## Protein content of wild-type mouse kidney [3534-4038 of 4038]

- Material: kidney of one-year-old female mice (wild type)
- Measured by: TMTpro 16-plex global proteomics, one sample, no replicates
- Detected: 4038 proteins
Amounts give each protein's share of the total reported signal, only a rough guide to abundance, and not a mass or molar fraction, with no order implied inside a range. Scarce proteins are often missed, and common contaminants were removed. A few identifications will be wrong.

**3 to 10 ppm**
Gene	Protein id
A1bg	Q19LI2
Aamdc	Q8R0P4
Abca3	Q8R420
Abca6	Q8K441
Abca7	Q91V24
Abcd2	Q61285
Abhd17a	Q99JW1
Abhd5	Q9DBL9
Abhd6	Q8R2Y0
Ablim3	Q69ZX8
Adi1	Q99JT9
Agap2	Q3UHD9
Ago1	Q8CJG1
Akap7	Q7TN79
Akt3	Q9WUA6
Aldh3a1	P47739
Anapc1	P53995
Anapc13	Q8R034
Anapc4	Q91W96
Angel2	Q8K1C0
Ankrd44	B2RXR6
Anks1b	Q8BIZ1
Anxa8	O35640
Ap3m2	Q8R2R9
Ap4e1	Q80V94
Ap4s1	Q9WVL1
Apaf1	O88879
Apom	Q9Z1R3
Appl2	Q8K3G9
Arhgap23	Q69ZH9
Arhgap25	Q8BYW1
Arhgap32	Q811P8
Arhgap35	Q91YM2
Arhgap44	Q5SSM3
Arhgap5	P97393
Arhgef12	Q8R4H2
Arih1	Q9Z1K5
Armc8	Q9DBR3
Ascc2	Q91WR3
Aspscr1	Q8VBT9
Atcay	Q8BHE3
Ate1	Q9Z2A5
Atg16l1	Q8C0J2
Atg2b	Q80XK6
Atl1	Q8BH66
B4galnt1	Q09200
B4galt1	P15535
Babam2	Q8K3W0
Bcar1	Q61140
Bcas3	Q8CCN5
Bola3	Q8CEI1
Bri3bp	Q8BXV2
Brox	Q8K2Q7
Btbd17	Q9DB72
C1qc	Q02105
C2cd2l	Q80X80
Cacna1a	P97445
Camlg	P49070
Card19	Q9D1I2
Carmil1	Q6EDY6
Carnmt1	Q80UY1
Cars2	Q8BYM8
Cbfb	Q08024
Ccdc12	Q8R344
Ccdc124	Q9D8X2
Ccdc25	Q78PG9
Ccdc43	Q9CR29
Ccdc51	Q3URS9
Cd2bp2	Q9CWK3
Cdc16	Q8R349
Cdk18	Q04899
Cep135	Q6P5D4
Cfap20	Q8BTU1
Cfap36	Q8C6E0
Cfap418	Q3UJP5
Cfd	P03953
Cfdp1	O88271
Chi3l1	Q61362
Chil4	Q91Z98
Chkb	O55229
Chm	Q9QXG2
Ciao2a	Q9DCL2
Clcn3	P51791
Clcn6	O35454
Clec16a	Q80U30
Clec3b	P43025
Cma1	P21844
Cmc1	Q9CPZ8
Cmtr1	Q9DBC3
Cog1	Q9Z160
Cog6	Q8R3I3
Cog7	Q3UM29
Commd6	Q3V4B5
Comtd1	Q8BIG7
Cpeb2	Q812E0
Cpne4	Q8BLR2
Csf1r	P09581
Cspg5	Q71M36
Ctse	P70269
Ctso	Q8BM88
Ctu2	Q3U308
Cuta	Q9CQ89
Cwc15	Q9JHS9
Cwf19l1	Q8CI33
Cyp20a1	Q8BKE6
Cyp4v2	Q9DBW0
D17h6s53e	Q9Z1R4
Dbr1	Q923B1
Dcaf1	Q80TR8
Dctn6	Q9WUB4
Dis3	Q9CSH3
Dmac2l	Q9CRA7
Dpf2	Q61103
Dpp9	Q8BVG4
Dr1	Q91WV0
Dsc2	P55292
Dtd2	Q8BHA3
Dync2h1	Q45VK7
Dyrk1b	Q9Z188
Ecd	Q9CS74
Ece1	Q4PZA2
Ecm1	Q61508
Eef2k	O08796
Efemp1	Q8BPB5
Efr3a	Q8BG67
Eif2b1	Q99LC8
Eif2d	Q61211
Entpd2	O55026
Ephb2	P54763
Epn3	Q91W69
Eri3	Q8C460
Erlec1	Q8VEH8
Ero1b	Q8R2E9
Etnppl	Q8BWU8
Exoc1	Q8R3S6
Exoc6	Q8R313
Exog	Q8C163
Exosc3	Q7TQK4
Exosc8	Q9D753
F5	O88783
Faim	Q9WUD8
Fam120c	Q8C3F2
Fam241a	Q9CZL2
Fars2	Q99M01
Fastkd2	Q922E6
Fcsk	Q7TMC8
Fig4	Q91WF7
Fkbp11	Q9D1M7
Fkbp9	Q9Z247
Fntb	Q8K2I1
Foxk1	P42128
Frg1	P97376
Fry	E9Q8I9
Ftsj3	Q9DBE9
Gab1	Q9QYY0
Galnt2	Q6PB93
Gas6	Q61592
Gatad2b	Q8VHR5
Gba1	P17439
Gck	P52792
Gdpgp1	Q3TLS3
Ghdc	Q99J23
Gigyf1	Q99MR1
Git2	Q9JLQ2
Gjb6	P70689
Glrx2	Q923X4
Gnb4	P29387
Gnl1	P36916
Golph3l	Q8R088
Gp5	O08742
Gpatch8	A2A6A1
Gpc1	Q9QZF2
Gpld1	O70362
Gpsm1	Q6IR34
Gria4	Q9Z2W8
Grsf1	Q8C5Q4
H1-5	P43276
Hacd1	Q9QY80
Haghl	Q9DB32
Hddc2	Q3SXD3
Hp1bp3	Q3TEA8
Hsdl1	Q8BTX9
Hspa13	Q8BM72
Hspb7	P35385
Hspbp1	Q99P31
Iap	P24822
Ifi35	Q9D8C4
Ifih1	Q8R5F7
Ift88	Q61371
Igfals	P70389
Ikbkb	O88351
Ints10	Q8K2A7
Iqsec2	Q5DU25
Itga2	Q62469
Itgb4	A2A863
Itgb8	Q0VBD0
Itpr3	P70227
Jagn1	Q5XKN4
Khnyn	Q80U38
Kifbp	Q6ZPU9
Larp4b	Q6A0A2
Las1l	A2BE28
Lbh	Q9CX60
Lemd2	Q6DVA0
Lgals7	O54974
Lig1	P37913
Lmf1	Q3U3R4
Lpgat1	Q91YX5
Lrch1	P62046
Lrrc4b	P0C192
Lrrc7	Q80TE7
Lrrk2	Q5S006
Magi1	Q6RHR9
Man2b2	O54782
Map3k20	Q9ESL4
Map3k5	O35099
Mcee	Q9D1I5
Mcm7	Q61881
Med24	Q99K74
Metap1	Q8BP48
Micu1	Q8VCX5
Micu3	Q9CTY5
Mif4gd	Q3UBZ5
Mlf2	Q99KX1
Mrpl44	Q9CY73
Mrps16	Q9CPX7
Mrps2	Q924T2
Mtm1	Q9Z2C5
Mtmr3	Q8K296
Mtmr6	Q8VE11
Mtss2	Q6P9S0
Mvk	Q9R008
Myadm	O35682
Mycbp2	Q7TPH6
Myl6b	Q8CI43
Myo1g	Q5SUA5
Myzap	Q3UIJ9
Mzb1	Q9D8I1
Naa10	Q9QY36
Naa25	Q8BWZ3
Nek7	Q9ES74
Nek9	Q8K1R7
Nfic	P70255
Nipbl	Q6KCD5
Nol3	Q9D1X0
Npc1	O35604
Nsmf	Q99NF2
Nt5c3b	Q3UFY7
Nt5dc1	Q8C5P5
Nub1	P54729
Nubp2	Q9R061
Nup58	Q8R332
Nup93	Q8BJ71
Oas1a	P11928
Ocln	Q61146
Orm1	Q60590
Pafah1b2	Q61206
Pak1ip1	Q9DCE5
Pals1	Q9JLB2
Pam16	Q9CQV1
Pars2	Q8CFI5
Pcnt	P48725
Pdcl	Q9DBX2
Pdcl3	Q8BVF2
Pdgfrb	P05622
Pdlim4	P70271
Pdzd8	B9EJ80
Penk	P22005
Pf4	Q9Z126
Phf5a	P83870
Phykpl	Q8R1K4
Pik3c3	Q6PF93
Pla2g7	Q60963
Plbd1	Q8VCI0
Plcg2	Q8CIH5
Plekha7	Q3UIL6
Plekhf2	Q91WB4
Plod1	Q9R0E2
Pltp	P55065
Plxna1	P70206
Pmm1	O35621
Pnpla8	Q8K1N1
Polr2c	P97760
Pon2	Q62086
Ppil4	Q9CXG3
Ppm1l	Q8BHN0
Ppp1r37	Q8BKR5
Ppp1r3f	Q9JIG4
Ppp1r8	Q8R3G1
Ppp2r1b	Q7TNP2
Ppp2r5b	Q6PD28
Prcp	Q7TMR0
Prkacb	P68181
Prkar1b	P12849
Prkcz	Q02956
Prr33	Q8C494
Psd4	Q8BLR5
Ptgfrn	Q9WV91
Ptpmt1	Q66GT5
Ptpn12	P35831
Ptpre	P49446
Ptprf	A2A8L5
Pxmp2	P42925
Pycr3	Q9DCC4
Pyhin1	Q8BV49
Qrich1	Q3UA37
R3hcc1	Q8BSI6
Rab11fip2	G3XA57
Rab23	P35288
Rab24	P35290
Rabl6	Q5U3K5
Ralgapa2	A3KGS3
Ranbp6	Q8BIV3
Rassf2	Q8BMS9
Rbbp5	Q8BX09
Rbks	Q8R1Q9
Rbm12	Q8R4X3
Rbm15	Q0VBL3
Rbm27	Q5SFM8
Rbm4b	Q8VE92
Rdh11	Q9QYF1
Retreg2	Q6NS82
Retreg3	Q9CQV4
Rgs14	P97492
Rnf123	Q5XPI3
Rnps1	Q99M28
RO60	O08848
Rps6ka5	Q8C050
Rrp1	P56183
S100a16	Q9D708
S1pr1	O08530
Sacs	Q9JLC8
Sarm1	Q6PDS3
Sbno1	Q689Z5
Scai	Q8C8N2
Scd1	P13516
Scyl1	Q9EQC5
Sec11c	Q9D8V7
Selenoh	Q3UQA7
Selenop	P70274
Sephs1	Q8BH69
Serpine2	Q07235
Setd7	Q8VHL1
Sf3b4	Q8QZY9
Sf3b5	Q923D4
Sgcb	P82349
Sh2d4a	Q9D7V1
Shroom3	Q9QXN0
Sik3	Q6P4S6
Sipa1	P46062
Sirt3	Q8R104
Skap2	Q3UND0
Slc22a13	Q6A4L0
Slc23a2	Q9EPR4
Slc25a24	Q8BMD8
Slc25a25	A2ASZ8
Slc39a7	Q31125
Slc6a6	O35316
Smg1	Q8BKX6
Smyd5	Q3TYX3
Snrnp40	Q6PE01
Sorl1	O88307
Spast	Q9QYY8
Spg21	Q9CQC8
Sphk2	Q9JIA7
Sptlc1	O35704
Srgap2	Q91Z67
Stat6	P52633
Steap4	Q923B6
Sting1	Q3TBT3
Stk11	Q9WTK7
Stk25	Q9Z2W1
Strip1	Q8C079
Strn	O55106
Strn3	Q9ERG2
Stub1	Q9WUD1
Stx6	Q9JKK1
Svop	Q8BFT9
Tanc1	Q0VGY8
Tap1	P21958
Tbce	Q8CIV8
Tbl2	Q9R099
Tecpr1	Q80VP0
Tgtp2	Q3T9E4
Tmem263	Q9DAM7
Tmem38b	Q9DAV9
Tmem43	Q9DBS1
Tnpo3	Q6P2B1
Tnrc6b	Q8BKI2
Tomm20	Q9DCC8
Tomm34	Q9CYG7
Tp53bp1	P70399
Tra2a	Q6PFR5
Trabd	Q99JY4
Tradd	Q3U0V2
Trappc5	Q9CQA1
Trappc9	Q3U0M1
Treml1	Q8K558
Trim3	Q9R1R2
Trim33	Q99PP7
Trmt10c	Q3UFY8
Trpv2	Q9WTR1
Tsc2	Q61037
Tspan31	Q9CQ88
Tsr2	Q8C8T8
Ttc1	Q91Z38
Ttc39b	Q8BYY4
Tubg1	P83887
Tubgcp3	P58854
Txndc9	Q9CQ79
Txnl4a	P83877
Txnrd3	Q99MD6
Ube2e3	P52483
Ube2g1	P62254
Ube2v2	Q9D2M8
Ube4b	Q9ES00
Ubl5	Q9EPV8
Ubr3	Q5U430
Ubr5	Q80TP3
Ulk3	Q3U3Q1
Unc93b1	Q8VCW4
Urad	Q283N4
Vav1	P27870
Vcpip1	Q8CDG3
Vma22	Q8VE99
Vps41	Q5KU39
Vsir	Q9D659
Washc1	Q8VDD8
Washc5	Q8C2E7
Wdr26	Q8C6G8
Wdr77	Q99J09
Wdr91	Q7TMQ7
Xab2	Q9DCD2
Xirp1	O70373
Zer1	Q80ZJ6
Zfyve1	Q810J8
Znf638	Q61464
Znfx1	Q8R151
Zw10	O54692

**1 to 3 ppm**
Gene	Accession
Adcy9	P51830
Adgrl3	Q80TS3
Als2	Q920R0
Aox1	O54754
Arap3	Q8R5G7
Arpp19	P56212
Atat1	Q8K341
Atp8b1	Q148W0
Bbox1	Q924Y0
C1qa	P98086
Cacna1e	Q61290
Ccm2	Q8K2Y9
Cd209b	Q8CJ91
Cic	Q924A2
Cilp2	D3Z7H8
Clptm1	Q8VBZ3
Copz2	Q9JHH9
Cttnbp2	B9EJA2
Cwc27	Q3TKY6
Dgkg	Q91WG7
Dgkz	Q80UP3
Dip2a	Q8BWT5
Dnlz	Q9D113
Dock4	P59764
Eif4ebp2	P70445
Fbxo6	Q9QZN4
Fsd2	Q8BZ52
Gid8	Q9D7M1
Gpam	Q61586
Grin2b	Q01097
Hecw2	Q6I6G8
Hspa14	Q99M31
Impa2	Q91UZ5
Jcad	Q5DTX6
Kcnip4	Q6PHZ8
Lamtor5	Q9D1L9
Ms4a1	P19437
Nmi	O35309
Nup188	Q6ZQH8
Paox	Q8C0L6
Pgs1	Q8BHF7
Plgrkt	Q9D3P8
Polr1c	P52432
Polr2a	P08775
Polr2b	Q8CFI7
Ppie	Q9QZH3
Q9D7E4	Q9D7E4
Scg3	P47867
Seh1l	Q8R2U0
Sgtb	Q8VD33
Slco1a4	Q9EP96
Smcr8	Q3UMB5
Snx15	Q91WE1
Specc1l	Q2KN98
Srgap3	Q812A2
Srpk2	O54781
Sun1	Q9D666
Taf5	Q8C092
Tanc2	A2A690
Tph2	Q8CGV2
Tubgcp6	G5E8P0
Use1	Q9CQ56
Usp48	Q3V0C5
Vps52	Q8C754
Wnk2	Q3UH66

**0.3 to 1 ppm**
Gene	Accession
Nos1	Q9Z0J4